Proteome of uninfected chicken liver at 7 days (control for ALV-J infection) (1 to 378 of 5300)

Whole liver from uninfected control chickens was analysed by label-free data-independent acquisition mass spectrometry. These birds were the 7-day controls in a time course of infection with avian leukosis virus subgroup J (ALV-J), a retrovirus that causes myeloid leukemia and tumours in chickens.

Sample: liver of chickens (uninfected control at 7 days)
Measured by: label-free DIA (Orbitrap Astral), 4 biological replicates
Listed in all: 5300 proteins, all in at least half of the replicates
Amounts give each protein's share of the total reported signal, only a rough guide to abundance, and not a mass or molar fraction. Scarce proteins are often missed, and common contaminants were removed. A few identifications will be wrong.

Rank	Gene name	Protein	Amount (%)
1	HBB	Hemoglobin subunit beta	2.4
2	FABP1	Fatty acid-binding protein, liver	2
3	ALDOB	Fructose-bisphosphate aldolase B	1.3
4	PCK2	Phosphoenolpyruvate carboxykinase [GTP], mitochondrial	1.3
5	HBAD	Hemoglobin subunit alpha-D	1.2
6	H2B-I/H2B-V/H2B-VIII	Histone H2B 1/2/3/4/6	1.1
7	ACTB	Actin, cytoplasmic 1	1.1
8	HBAA	Hemoglobin subunit alpha-A	1
9	LDHB	L-lactate dehydrogenase B chain	0.7
10	GAPDH	Glyceraldehyde-3-phosphate dehydrogenase	0.68
11	ATP5B	ATP synthase subunit beta	0.66
12	H4-I/H4-VIII	Histone H4	0.65
13	ENO1	Alpha-enolase	0.63
14	IDH2	Isocitrate dehydrogenase	0.63
15	H2A-IX	Histone H2A.J	0.61
16	ATP5F1AZ	ATP synthase subunit alpha	0.56
17	MDH2	Malate dehydrogenase	0.53
18	ME1	Malic enzyme	0.51
19	EEF1A	Elongation factor 1-alpha 1	0.51
20	H3-I/H3-IX	Histone H3.2	0.48
21	APOA1	Apolipoprotein A-I	0.48
22	SLC25A5	ADP/ATP translocase	0.47
23	FBP1	Fructose-1,6-bisphosphatase 1	0.47
24	PPIA	Peptidyl-prolyl cis-trans isomerase	0.45
25	DHRS7	Dehydrogenase/reductase 7	0.44
26	SULT	Sulfotransferase	0.41
27	FASN	Fatty acid synthase	0.37
28	HMGCS2	Hydroxymethylglutaryl-CoA synthase	0.36
29	HSPD1	60 kDa heat shock protein, mitochondrial	0.34
30	GATM	Glycine amidinotransferase, mitochondrial	0.33
31	GSTM2	Glutathione S-transferase 2	0.33
32	GPD1L2	Glycerol-3-phosphate dehydrogenase	0.33
33	ALB	Albumin	0.31
34	ADH1	Alcohol dehydrogenase 1	0.31
35	ALDH2	Aldehyde dehydrogenase, mitochondrial	0.31
36	TPI1	Triosephosphate isomerase	0.3
37	SLC25A6	ADP/ATP translocase	0.29
38	GLUD1	Glutamate dehydrogenase 1, mitochondrial	0.28
39	ATIC	Bifunctional purine biosynthesis protein ATIC	0.28
40	OGDH	2-oxoglutarate dehydrogenase complex component E1	0.28
41	ETFA	Electron transfer flavoprotein subunit alpha	0.27
42	LOC100857858	Tubulin alpha chain	0.27
43	ECI1	Enoyl-CoA delta isomerase 1	0.26
44	SOD1	Superoxide dismutase [Cu-Zn]	0.26
45	ACAT1	acetyl-CoA C-acetyltransferase	0.26
46	BHMT2	Hcy-binding domain-containing protein	0.25
47	HADHB	Trifunctional enzyme subunit beta, mitochondrial	0.25
48	LOC100859645	glutathione transferase	0.25
49	LOC415661	C-factor	0.25
50	SLC25A1	Citrate transport protein	0.25
51	ANXA5	Annexin A5	0.25
52	DECR1	2,4-dienoyl-CoA reductase [(3E)-enoyl-CoA-producing]	0.24
53	EPHX1L	Epoxide hydrolase 1	0.24
54	CES1L1	Carboxylic ester hydrolase	0.24
55	PDIA3	Protein disulfide-isomerase A3	0.24
56	SLC25A3	Solute carrier family 25 member 3	0.24
57	COX5A	Cytochrome c oxidase subunit 5A, mitochondrial	0.23
58	SHMT1	Serine hydroxymethyltransferase	0.23
59	GLUL	Glutamine synthetase	0.23
60	ACAD9	Acyl-CoA dehydrogenase family member 9	0.22
61	IDH1	Isocitrate dehydrogenase	0.21
62	HSPE1	10 kDa heat shock protein, mitochondrial	0.21
63	PRDX1	Peroxiredoxin-1	0.21
64	PGK	Phosphoglycerate kinase	0.21
65	CYC	Cytochrome c	0.21
66	PGAM1	Phosphoglycerate mutase 1	0.21
67	TUBB4B	Tubulin beta chain	0.2
68	PSME4	Proteasome activator subunit 4	0.2
69	HSPA8	Heat shock cognate 71 kDa protein	0.2
70	LOC396380	glutathione transferase	0.2
71	UQCRC1	Ubiquinol-cytochrome c reductase core protein 1	0.2
72	ADH6	Alcohol dehydrogenase 6 (class V)	0.2
73	HSPA5	Endoplasmic reticulum chaperone BiP	0.2
74	P4HB	Protein disulfide-isomerase	0.2
75	RPL13	Large ribosomal subunit protein eL13	0.2
76	VDAC2	Voltage-dependent anion-selective channel protein 2	0.2
77	HADHA	enoyl-CoA hydratase	0.2
78	ATP5O	ATP synthase subunit O, mitochondrial	0.2
79	ACLY	ATP-citrate synthase	0.19
80	ALDH7A1	aldehyde dehydrogenase (NAD(+))	0.19
81	MDH1	Malate dehydrogenase, cytoplasmic	0.19
82	COX6C	Cytochrome c oxidase subunit 6C	0.19
83	ACADL	Long-chain specific acyl-CoA dehydrogenase, mitochondrial	0.19
84	ALDH9A1	4-trimethylaminobutyraldehyde dehydrogenase	0.18
85	TRAP1	TNF receptor associated protein 1	0.18
86	ACAT2	acetyl-CoA C-acetyltransferase	0.18
87	MTTP	Microsomal triglyceride transfer protein	0.18
88	PDHA2	Pyruvate dehydrogenase E1 component subunit alpha	0.18
89	HSP90AA1	Heat shock protein HSP 90-alpha	0.18
90	COX4I1	Cytochrome c oxidase subunit 4	0.18
91	AIRC	Multifunctional protein ADE2	0.18
92	LDHA	L-lactate dehydrogenase A chain	0.18
93	HSP90B1	Endoplasmin	0.18
94	KIF26B	Kinesin family member 26B	0.18
95	PRPS2	Ribose-phosphate pyrophosphokinase 2	0.17
96	CYP27A1	Cytochrome P450 family 27 subfamily A member 1	0.17
97	PCBD1	Pterin-4-alpha-carbinolamine dehydratase	0.17
98	ATP5L	ATP synthase subunit	0.17
99	GLUD2	Glutamate dehydrogenase 1, mitochondrial	0.17
100	CALR	Calreticulin	0.17
101	ATP5H	ATP synthase subunit d, mitochondrial	0.17
102	LOC107049545	Cytochrome c oxidase subunit 5B, mitochondrial	0.16
103	HBE1	Hemoglobin subunit epsilon 1	0.16
104	RIDA	Reactive intermediate imine deaminase A homolog	0.16
105	Q08393	Glutathione S-transferase	0.16
106	MT-CO2	Cytochrome c oxidase subunit 2	0.16
107	SLC25A4	ADP/ATP translocase	0.16
108	RPLP2	Large ribosomal subunit protein P2	0.16
109	DSTN	Destrin	0.16
110	HSD17B13	DHB11 dehydrogenase	0.16
111	RPS27A	Ubiquitin-ribosomal protein eS31 fusion protein	0.16
112	PRDX3	Thioredoxin-dependent peroxide reductase, mitochondrial	0.16
113	LOC107050492	glutathione transferase	0.15
114	UGP2	UTP--glucose-1-phosphate uridylyltransferase	0.15
115	YWHAE	14-3-3 protein epsilon	0.15
116	TWF1	Twinfilin-1	0.15
117	GOT2	Aspartate aminotransferase, mitochondrial	0.15
118	TXN	Thioredoxin	0.15
119	ACAA2	Acetyl-CoA acyltransferase 2	0.14
120	TMPO	Thymopoietin	0.14
121	AHCY	Adenosylhomocysteinase	0.14
122	DLAT	Acetyltransferase component of pyruvate dehydrogenase complex	0.14
123	ACSL1	Long-chain-fatty-acid--CoA ligase	0.14
124	CYB5A	Cytochrome b5	0.14
125	RPS14	Small ribosomal subunit protein uS11	0.14
126	ACTBL2	ACTSB protein	0.14
127	EEF1D	Elongation factor 1-delta	0.14
128	PPIB	Peptidyl-prolyl cis-trans isomerase B	0.14
129	GCSH	Glycine cleavage system H protein, mitochondrial	0.14
130	PRKAG2	Protein kinase AMP-activated non-catalytic subunit gamma 2	0.14
131	SULT6B1L	Sulfotransferase	0.13
132	HSD17B10	Hydroxysteroid 17-beta dehydrogenase 10	0.13
133	HSPA2	Heat shock 70kDa protein 2	0.13
134	MTHFD1	C-1-tetrahydrofolate synthase, cytoplasmic	0.13
135	ACO2	Aconitase 2	0.13
136	LOC121108888	Cytochrome c oxidase subunit 6B1	0.13
137	PARK7	Protein/nucleic acid deglycase DJ-1	0.13
138	HGD	Homogentisate 1,2-dioxygenase	0.13
139	ATP5J	ATP synthase-coupling factor 6, mitochondrial	0.13
140	RPS3	DNA-(apurinic or apyrimidinic site) lyase	0.13
141	ERP29	Endoplasmic reticulum resident protein 29	0.13
142	GAMT	guanidinoacetate N-methyltransferase	0.13
143	rbf	ATP synthase subunit e, mitochondrial	0.13
144	SCP2	Sterol carrier protein 2	0.12
145	ATP5C1	ATP synthase subunit gamma	0.12
146	RPLP1	Large ribosomal subunit protein P1	0.12
147	NUDT5	Nudix hydrolase 5	0.12
148	ALDH1A1	Aldehyde dehydrogenase 1A1	0.12
149	PRDX6	Peroxiredoxin-6	0.12
150	MPC2	Mitochondrial pyruvate carrier	0.12
151	UQCRC2	Ubiquinol-cytochrome c reductase core protein 2	0.11
152	RPL7A	Large ribosomal subunit protein eL8	0.11
153	PDHB	Pyruvate dehydrogenase E1 component subunit beta	0.11
154	PDIA6	Protein disulfide-isomerase A6	0.11
155	ATPIF1	ATPase inhibitor, mitochondrial	0.11
156	HSPA9	Stress-70 protein, mitochondrial	0.11
157	CALM	Calmodulin	0.11
158	AKR7A2	Aldo-keto reductase family 7 like (gene/pseudogene)	0.11
159	COX6A1	Cytochrome c oxidase subunit	0.11
160	GPX4	Glutathione peroxidase	0.11
161	SORD	Sorbitol dehydrogenase	0.11
162	NDUFA4	NDUFA4, mitochondrial complex associated	0.11
163	SCD	stearoyl-CoA 9-desaturase	0.11
164	RPL30	Large ribosomal subunit protein eL30	0.11
165	PABPC1	Polyadenylate-binding protein	0.11
166	ADSL	Adenylosuccinate lyase	0.11
167	DDX17	DEAD-box helicase 17	0.11
168	GPD1L	Glycerol-3-phosphate dehydrogenase	0.11
169	PON1	Paraoxonase	0.11
170	PSAT1	Phosphoserine aminotransferase	0.11
171	RPSA	Small ribosomal subunit protein uS2	0.11
172	ADK	Adenosine kinase	0.11
173	ALDH5A1	Succinate-semialdehyde dehydrogenase	0.11
174	UPB1	Beta-ureidopropionase 1	0.11
175	PLS1	Plastin-1	0.11
176	EIF4A2	Eukaryotic initiation factor 4A-II	0.11
177	P09244	Tubulin beta-7 chain	0.1
178	LOC396477	C-type lectin domain-containing protein	0.1
179	PGM1	Phosphoglucomutase-1	0.1
180	ATP5D	ATP synthase F1 subunit delta	0.1
181	NQO1	NAD(P)H dehydrogenase [quinone] 1	0.1
182	PEBP1	Phosphatidylethanolamine-binding protein 1	0.1
183	ACSL5	Long-chain-fatty-acid--CoA ligase	0.1
184	RPL27A	Large ribosomal subunit protein uL15	0.1
185	NME2	Nucleoside diphosphate kinase	0.1
186	ATP5PB	ATP synthase subunit b	0.1
187	ACY1	N-acyl-aliphatic-L-amino acid amidohydrolase	0.1
188	HIST1H101	Histone cluster 1, H1.01 (similar to human histone cluster 1, class H1s)	0.1
189	CRNKL1	Crooked neck pre-mRNA splicing factor 1	0.1
190	RAB15	RAB15, member RAS oncogene family	0.1
191	NDUFA5	NADH dehydrogenase [ubiquinone] 1 alpha subcomplex subunit 5	0.099
192	SERPINC1	Serpin family C member 1	0.099
193	GOT1	Aspartate aminotransferase, cytoplasmic	0.099
194	ETNPPL	Ethanolamine-phosphate phospho-lyase	0.099
195	RPL14	Large ribosomal subunit protein eL14	0.099
196	LOC121108947	Medium-chain specific acyl-CoA dehydrogenase, mitochondrial	0.098
197	COX7C	Cytochrome c oxidase subunit 7C	0.098
198	FH	Fumarate hydratase, mitochondrial	0.097
199	MGST1	Microsomal glutathione S-transferase 1	0.097
200	PHGDH	D-3-phosphoglycerate dehydrogenase	0.097
201	FMO3	Flavin-containing monooxygenase	0.096
202	PTGR1	Prostaglandin reductase 1	0.096
203	RPS4	Small ribosomal subunit protein eS4	0.096
204	TPD52L2	Tumor protein D52 like 2	0.096
205	RACK1	Small ribosomal subunit protein RACK1	0.095
206	ALDH4A1	Multifunctional fusion protein	0.095
207	SSR1	Translocon-associated protein subunit alpha	0.094
208	UQCRFS1	Cytochrome b-c1 complex subunit Rieske, mitochondrial	0.094
209	HNRNPH1	Heterogeneous nuclear ribonucleoprotein H1-like protein	0.093
210	TKFC	Triokinase/FMN cyclase	0.093
211	GNMT	Glycine N-methyltransferase	0.093
212	NNT	proton-translocating NAD(P)(+) transhydrogenase	0.092
213	RPS2	Small ribosomal subunit protein uS5	0.092
214	LOC430766	Transitional endoplasmic reticulum ATPase	0.092
215	GPI	Glucose-6-phosphate isomerase	0.092
216	RPS10	Ribosomal protein S10	0.091
217	GART	Trifunctional purine biosynthetic protein adenosine-3	0.091
218	ECH1	Enoyl-CoA hydratase 1	0.09
219	RPS7	40S ribosomal protein S7	0.089
220	RAN	GTP-binding nuclear protein Ran	0.088
221	APOC3	Apolipoprotein C-III	0.088
222	GSTZ1	maleylacetoacetate isomerase	0.088
223	RPS12	Small ribosomal subunit protein eS12	0.088
224	ECHS1	Enoyl-CoA hydratase, mitochondrial	0.088
225	CAT	Catalase	0.087
226	RPS20	Small ribosomal subunit protein uS10	0.087
227	NDUFC2	NADH dehydrogenase [ubiquinone] 1 subunit C2	0.086
228	GGACT	Gamma-glutamylaminecyclotransferase	0.086
229	EHHADH	Peroxisomal bifunctional enzyme	0.086
230	PEX5	Peroxisomal targeting signal 1 receptor	0.085
231	EEF2	Elongation factor 2	0.085
232	PCK1	Phosphoenolpyruvate carboxykinase, cytosolic [GTP]	0.085
233	C11orf54	C11orf54 homolog	0.085
234	FKBP11	peptidylprolyl isomerase	0.084
235	HNRNPA2B1	Heteroous nuclear ribonucleoprotein A2/B1	0.084
236	DBI	Acyl-CoA-binding protein	0.084
237	POR	NADPH--cytochrome P450 reductase	0.084
238	CTSD	Cathepsin D	0.084
239	TF	Ovotransferrin	0.083
240	SLC37A4	Small ribosomal subunit protein eS25	0.083
241	SULT1C	Sulfotransferase	0.083
242	C1QBP	Complement component 1 Q subcomponent-binding protein, mitochondrial	0.082
243	ACACA	acetyl-CoA carboxylase	0.081
244	PDIA4	Protein disulfide-isomerase	0.08
245	TKTL1	Transketolase	0.08
246	POLD2	DNA polymerase delta subunit 2	0.079
247	PAH	phenylalanine 4-monooxygenase	0.078
248	RPL7	Large ribosomal subunit protein uL30	0.078
249	USP5	Ubiquitin carboxyl-terminal hydrolase	0.077
250	RPS13	Small ribosomal subunit protein uS15	0.077
251	DLD	Dihydrolipoyl dehydrogenase	0.076
252	MARC1	Mitochondrial amidoxime reducing component 1	0.076
253	RPL23	Large ribosomal subunit protein uL14	0.076
254	HNRNPM	Heteroous nuclear ribonucleoprotein M	0.075
255	RPLP0	Large ribosomal subunit protein uL10	0.075
256	HSD17B4	17-beta-hydroxysteroid dehydrogenase type IV	0.075
257	RPS6	Small ribosomal subunit protein eS6	0.075
258	HSDL2	Hydroxysteroid dehydrogenase-like protein 2	0.074
259	PHB1	Prohibitin 1	0.074
260	FGB	Fibrinogen beta chain	0.074
261	HPD	4-hydroxyphenylpyruvate dioxygenase	0.074
262	LGALS2	Galectin 2	0.074
263	LOC395611	glutathione transferase	0.073
264	RPL4	Ribosomal protein L4	0.072
265	DPYS	Dihydropyrimidinase	0.072
266	EPHX2	Epoxide hydrolase 2	0.071
267	GCDH	Glutaryl-CoA dehydrogenase, mitochondrial	0.071
268	RPS16	Small ribosomal subunit protein uS9	0.071
269	RPS3A	Small ribosomal subunit protein eS1	0.071
270	HBE	Hemoglobin subunit epsilon	0.071
271	ESD	S-formylglutathione hydrolase	0.07
272	AK2	Adenylate kinase 2, mitochondrial	0.07
273	A0A8V0X8H2	Eukaryotic translation elongation factor 1 gamma	0.07
274	PYGL	Alpha-1,4 glucan phosphorylase	0.07
275	RPL34	Large ribosomal subunit protein eL34	0.069
276	AGXT	Alanine--glyoxylate aminotransferase	0.068
277	FABP7	Fatty acid-binding protein, brain	0.068
278	ARF1	ADP-ribosylation factor	0.068
279	RPL11	Large ribosomal subunit protein uL5	0.068
280	NIPSNAP3A	NIPSNAP domain-containing protein	0.068
281	ASPDH	Aspartate dehydrogenase domain-containing protein	0.067
282	FGA	Fibrinogen alpha chain	0.067
283	TPM1	Tropomyosin alpha-1 chain	0.067
284	NDUFA10	NADH dehydrogenase [ubiquinone] 1 alpha subcomplex subunit 10, mitochondrial	0.067
285	ETFDH	Electron transfer flavoprotein-ubiquinone oxidoreductase	0.067
286	FGG	Fibrinogen gamma chain	0.067
287	ACAA1	Acetyl-CoA acyltransferase 1	0.066
288	ACO1	Cytoplasmic aconitate hydratase	0.066
289	SOD2	Superoxide dismutase	0.066
290	PIT54	PIT54 protein	0.065
291	RAB1B	Ras-related protein Rab-1A	0.064
292	LOC424014	Methyltransferase type 11 domain-containing protein	0.064
293	GATD3A	Glutamine amidotransferase like class 1 domain containing 3A	0.064
294	HPGDS	Hematopoietic prostaglandin D synthase	0.064
295	HNMT	Histamine N-methyltransferase	0.064
296	TUFM	Elongation factor Tu, mitochondrial	0.064
297	NDUFA12	NADH dehydrogenase [ubiquinone] 1 alpha subcomplex subunit 12	0.064
298	PPIF	Peptidyl-prolyl cis-trans isomerase	0.064
299	HMGCS1	Hydroxymethylglutaryl-CoA synthase, cytoplasmic	0.063
300	ECI2	Enoyl-CoA delta isomerase 2	0.063
301	YWHAQ	14-3-3 protein theta	0.063
302	RPS8	40S ribosomal protein S8	0.062
303	MGST3	Microsomal glutathione S-transferase 3	0.062
304	LOC107050717	Calumenin	0.061
305	PCBP2	Poly(rC) binding protein 2	0.061
306	PRDX4	thioredoxin-dependent peroxiredoxin	0.061
307	CRAT	Carnitine O-acetyltransferase	0.06
308	FKBP3	peptidylprolyl isomerase	0.06
309	SCCPDH	Saccharopine dehydrogenase-like oxidoreductase	0.06
310	ATP5E	Uncharacterized protein	0.06
311	TNX	Tenascin XB	0.06
312	RPL15	Large ribosomal subunit protein eL15	0.06
313	YWHAZ	14-3-3 protein zeta	0.059
314	MYH9	Myosin-9	0.059
315	CNNM4	Metal transporter	0.059
316	APOA4	Apolipoprotein A-IV	0.059
317	OGFOD3	2-oxoglutarate and iron dependent oxygenase domain containing 3	0.059
318	CLPX	Caseinolytic mitochondrial matrix peptidase chaperone subunit	0.059
319	RPL27	Large ribosomal subunit protein eL27	0.059
320	LOC107049046	Large ribosomal subunit protein uL22	0.059
321	SDHB	Succinate dehydrogenase [ubiquinone] iron-sulfur subunit, mitochondrial	0.059
322	QPRT	Nicotinate-nucleotide pyrophosphorylase [carboxylating]	0.059
323	NCL	Nucleolin	0.059
324	GBE1	1,4-alpha-glucan branching enzyme	0.059
325	NDUFB3	NADH dehydrogenase [ubiquinone] 1 beta subcomplex subunit 3	0.059
326	ACTN4	Alpha-actinin-4	0.059
327	RPL12	Large ribosomal subunit protein uL11	0.059
328	TST	Thiosulfate sulfurtransferase	0.058
329	MAT1A	S-adenosylmethionine synthase	0.058
330	TUBB2B	Tubulin beta chain	0.058
331	RPS23	Small ribosomal subunit protein uS12	0.058
332	OSBPL1A	Oxysterol-binding protein	0.058
333	RPL38	Large ribosomal subunit protein eL38	0.058
334	ALDH6A1	methylmalonate-semialdehyde dehydrogenase (CoA acylating)	0.058
335	RPL26L1	Large ribosomal subunit protein uL24	0.058
336	PMPCA	Mitochondrial-processing peptidase subunit alpha	0.057
337	RPL6	60S ribosomal protein L6	0.057
338	MIF	Macrophage migration inhibitory factor	0.057
339	NF1	Neurofibromin 1	0.056
340	SDHA	Succinate dehydrogenase [ubiquinone] flavoprotein subunit, mitochondrial	0.056
341	SUOX	Sulfite oxidase	0.056
342	AADAC	Arylacetamide deacetylase	0.056
343	DDT	D-dopachrome decarboxylase	0.056
344	RAB5C	Ras-related protein Rab-5C	0.056
345	ATP5J2	ATP synthase subunit f, mitochondrial	0.056
346	GATD3AL1	Putative glutamine amidotransferase like class 1 domain containing 3A-like1	0.056
347	SRI	Sorcin	0.055
348	ATP2A2	Sarcoplasmic/endoplasmic reticulum calcium ATPase 2	0.055
349	RGN	Regucalcin	0.055
350	NDUFV1	NADH dehydrogenase [ubiquinone] flavoprotein 1, mitochondrial	0.055
351	RPL8	Large ribosomal subunit protein uL2	0.055
352	CANX	Calnexin	0.055
353	TUBGCP6	Tubulin gamma complex associated protein 6	0.054
354	HSD11B1B	11-beta-hydroxysteroid dehydrogenase 1	0.054
355	SLC25A13	Solute carrier family 25 member 13	0.054
356	LAP3	Cytosol aminopeptidase	0.054
357	DER	D-erythrulose reductase	0.054
358	SLC25A20	Solute carrier family 25 member 20	0.054
359	YARS1	Tyrosine--tRNA ligase, cytoplasmic	0.054
360	EIF5A1	Eukaryotic translation initiation factor 5A-1	0.054
361	HYOU1	Hypoxia up-regulated protein 1	0.054
362	cRPS11	Small ribosomal subunit protein uS17	0.054
363	A0A8V1AFT8	Dolichyl-diphosphooligosaccharide--protein glycosyltransferase subunit 1	0.054
364	DIP2C	Disco interacting protein 2 homolog C	0.054
365	UROC1	urocanate hydratase	0.053
366	PSMA1	Proteasome subunit alpha type-1	0.053
367	LMAN1L	Lectin, mannose binding 1 like	0.053
368	LMAN2	Lectin, mannose binding 2	0.053
369	RPL3	Large ribosomal subunit protein uL3	0.053
370	SAR1B	Small COPII coat GTPase SAR1B	0.053
371	GDI1	Rab GDP dissociation inhibitor	0.053
372	GSTK1	Glutathione S-transferase kappa	0.053
373	P02789	Ovotransferrin	0.052
374	DLST	Dihydrolipoyllysine-residue succinyltransferase component of 2-oxoglutarate dehydrogenase complex, mitochondrial	0.052
375	NDUFA13	NADH dehydrogenase [ubiquinone] 1 alpha subcomplex subunit 13	0.052
376	NDUFB5	NADH dehydrogenase [ubiquinone] 1 beta subcomplex subunit 5, mitochondrial	0.052
377	CYP2H1	Cytochrome P450 2H1	0.052
378	PFN2	Profilin	0.052

Hemoglobin subunits are among the most abundant proteins because liver is a highly perfused tissue that retains blood. Many of the other top proteins are hepatic metabolic enzymes, including those of gluconeogenesis (ALDOB, PCK2, FBP1), lipogenesis (FASN, ME1) and ketogenesis (HMGCS2), along with the liver fatty acid-binding protein FABP1.